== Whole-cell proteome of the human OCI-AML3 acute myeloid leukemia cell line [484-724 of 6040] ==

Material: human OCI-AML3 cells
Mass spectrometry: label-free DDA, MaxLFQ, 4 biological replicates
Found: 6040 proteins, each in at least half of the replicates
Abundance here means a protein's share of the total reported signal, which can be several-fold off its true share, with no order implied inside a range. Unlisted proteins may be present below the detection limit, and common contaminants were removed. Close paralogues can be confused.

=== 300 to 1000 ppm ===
ABCF1 [Q8NE71]
ADH5 [P11766]
ADK [P55263]
ADSS2 [P30520]
AHSA1 [O95433]
ALDH18A1 [P54886]
ALYREF [Q86V81]
APRT [P07741]
ARCN1 [P48444]
ARHGEF1 [Q92888]
ARPC3 [O15145]
ARPC4 [P59998]
ATAD3A [Q9NVI7]
ATP5F1C [P36542]
ATP5PB [P24539]
ATP5PD [O75947]
ATP5PO [P48047]
ATP6V1A [P38606]
ATP6V1B2 [P21281]
BCAP31 [P51572]
BSG [P35613]
BTF3 [P20290]
CAPRIN1 [Q14444]
CAPZA2 [P47755]
CBR1 [P16152]
CBX3 [Q13185]
CD44 [P16070]
CHCHD3 [Q9NX63]
CLINT1 [Q14677]
CLTA [P09496]
CNBP [P62633]
CNOT1 [A5YKK6]
COPB2 [P35606]
COX5A [P20674]
CSDE1 [O75534]
CTPS1 [P17812]
CTSC [P53634]
CYB5R3 [P00387]
CYBB [P04839]
DBNL [Q9UJU6]
DDOST [P39656]
DDT/DDTL [P30046]
DDX46 [Q7L014]
DECR1 [Q16698]
DEK [P35659]
DIAPH1 [O60610]
DNM1L [O00429]
DNM2 [P50570]
ECHS1 [P30084]
EEA1 [Q15075]
EFHD2 [Q96C19]
EHD1 [Q9H4M9]
EIF2S1 [P05198]
EIF2S2 [P20042]
EIF3E [P60228]
EIF3F [O00303]
EIF3G [O75821]
EIF3I [Q13347]
EIF3J [O75822]
EIF4A3 [P38919]
ELAVL1 [Q15717]
ERH [P84090]
ERP44 [Q9BS26]
ESYT1 [Q9BSJ8]
ESYT2 [A0FGR8]
ETFB [P38117]
FARSB [Q9NSD9]
FDPS [P14324]
FEN1 [P39748]
FERMT3 [Q86UX7]
FKBP3 [Q00688]
G6PD [P11413]
GALK1 [P51570]
GOT2 [P00505]
GRK2 [P25098]
GRN [P28799]
GSPT1 [P15170]
GSR [P00390]
GTF2I [P78347]
H2AZ2/H2AZ1 [Q71UI9]
H2BC21/H2BC11/H2BC3/… [Q16778]
H3-7 [Q5TEC6]
HCFC1 [P51610]
HLA-A [P04439]
HMGA1 [P17096]
HMGN2 [P05204]
HMGN3 [Q15651]
HNRNPUL1 [Q9BUJ2]
HP1BP3 [Q5SSJ5]
HSD17B10 [Q99714]
IARS2 [Q9NSE4]
IGF2R [P11717]
IPO4 [Q8TEX9]
IPO7 [O95373]
ITGB1 [P05556]
JPT1 [Q9UK76]
LARP1 [Q6PKG0]
LONP1 [P36776]
MACF1 [H3BPE1]
MAP4 [E7EVA0]
MAPK1 [P28482]
MAPRE1 [Q15691]
MARS1 [P56192]
MDC1 [Q14676]
METAP1 [P53582]
MTA2 [O94776]
MTDH [Q86UE4]
MYCBP2 [O75592]
MYL12A [P19105]
MYOF [Q9NZM1]
NAA15 [Q9BXJ9]
NAT10 [Q9H0A0]
NCAM1 [P13591]
NCAPD2 [Q15021]
NDRG1 [Q92597]
NDUFS3 [O75489]
NHERF1 [O14745]
NOLC1 [Q14978]
NOP2 [P46087]
NOP58 [Q9Y2X3]
NPEPPS [P55786]
NUP210 [Q8TEM1]
NUP93 [Q8N1F7]
OXCT1 [P55809]
PABPC4 [Q13310]
PDAP1 [Q13442]
PDS5A [Q29RF7]
PDS5B [Q9NTI5]
PGD [P52209]
PGLS [O95336]
PGM2 [Q96G03]
PLD3 [Q8IV08]
PLEK [P08567]
PNN [Q9H307]
PNP [P00491]
PRDX5 [P30044]
PRKCD [Q05655]
PRMT1 [Q99873]
PRPF6 [O94906]
PSMA3 [P25788]
PSMA6 [P60900]
PSMA7 [O14818]
PSMB1 [P20618]
PSMC1 [P62191]
PSMC4 [P43686]
PSMD11 [O00231]
PSMD13 [Q9UNM6]
PSMD3 [O43242]
PSMD7 [P51665]
PSPC1 [Q8WXF1]
PTK2B [Q14289]
RAB1A [P62820]
RAD23B [P54727]
RAD50 [Q92878]
RALY [Q9UKM9]
RBM14 [Q96PK6]
RCC1 [P18754]
RHOG [P84095]
RPL14 [P50914]
RPL21 [P46778]
RPL27 [P61353]
RPL28 [P46779]
RPL29 [P47914]
RPL30 [P62888]
RPL31 [P62899]
RPS21 [P63220]
RPS23 [P62266]
RPS26/RPS26P11 [P62854]
RPS28 [P62857]
RPS6KA1 [Q15418]
RSL1D1 [O76021]
RTCB [Q9Y3I0]
S100A4 [P26447]
SAE1 [Q9UBE0]
SAFB2 [Q14151]
SEC23B [Q15437]
SEC31A [O94979]
SF3A3 [Q12874]
SLC3A2 [P08195]
SLIRP [Q9GZT3]
SMARCC2 [Q8TAQ2]
SMC2 [O95347]
SMC4 [Q9NTJ3]
SNRPD2 [P62316]
SRP68 [Q9UHB9]
SRSF2 [Q01130]
SRSF6 [Q13247]
SSRP1 [Q08945]
TBCA [O75347]
TCERG1 [O14776]
TCOF1 [Q13428]
TMPO [P42166]
TMSB10 [P63313]
TNPO1 [Q92973]
TNPO3 [Q9Y5L0]
TOP2A [P11388]
TOR1AIP1 [Q5JTV8]
TPP1 [O14773]
TPT1 [P13693]
UBA2 [Q9UBT2]
UBAP2L [Q14157]
UBE2V1 [Q13404]
UBR4 [Q5T4S7]
UGGT1 [Q9NYU2]
UGP2 [Q16851]
UPF1 [Q92900]
USP5 [P45974]
USP7 [Q93009]
WARS1 [P23381]
YWHAH [Q04917]
ZC3HAV1 [Q7Z2W4]

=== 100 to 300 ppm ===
AIMP1 [Q12904]
AIMP2 [Q13155]
ALDH9A1 [P49189]
ANP32B [Q92688]
ATXN10 [Q9UBB4]
BID [P55957]
CDC37 [Q16543]
DNAJA2 [O60884]
DTYMK [P23919]
EIF3D [O15371]
H3-3A [P84243]
HEATR1 [Q9H583]
LMAN2 [Q12907]
LRRFIP1 [Q32MZ4]
MYO1F [O00160]
NACA [E9PAV3]
NUTF2 [P61970]
PFKP [Q01813]
PUF60 [Q9UHX1]
RBM25 [P49756]
RBM8A [Q9Y5S9]
RPL35A [P18077]
RPS15 [P62841]
SKP1 [P63208]
SMARCC1 [Q92922]
SP100 [P23497]
TRA2B [P62995]
U2AF1 [Q01081]
UBE2I [P63279]
VPS13C [Q709C8]